Xpc, DNA repair protein complementing XP-C cells homolog in Drosophila melanogaster

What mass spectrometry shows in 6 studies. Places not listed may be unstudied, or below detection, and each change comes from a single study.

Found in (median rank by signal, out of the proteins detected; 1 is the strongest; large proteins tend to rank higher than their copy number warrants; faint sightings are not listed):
S2R+ cells [rank 2800 of 4200 (1 study)]
prepupa [rank 4500 of 6900 (1 study)]

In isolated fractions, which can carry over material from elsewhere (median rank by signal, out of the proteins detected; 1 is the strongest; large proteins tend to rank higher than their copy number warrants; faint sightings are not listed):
Kc167 cells, nucleus [rank 920 of 3600 (1 study)]

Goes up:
RpS3 heterozygous mutant vs wild type [wing imaginal discs of third-instar larvae of Drosophila melanogaster]: 1.6× (n=3)

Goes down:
Fl(2)d knockdown vs lacZ control knockdown [Drosophila S2R+ cells]: 1.9× (n=4)
additional heterozygous Xrp1 M2-73 mutation vs RpS3 heterozygous mutant alone [wing imaginal discs of third-instar larvae of Drosophila melanogaster]: 2× (n=3)

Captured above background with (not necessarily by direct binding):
H2A.Z-FlagHA pull-down vs control pull-down [anti-FLAG pull-downs from Drosophila melanogaster ovaries]: quantified only in H2A.Z bait (n=3)
double-stranded ISD vs single-stranded ISD DNA [nucleic acid affinity pull-downs from lysates of Drosophila melanogaster S2 cells]: 2.3× (n=3)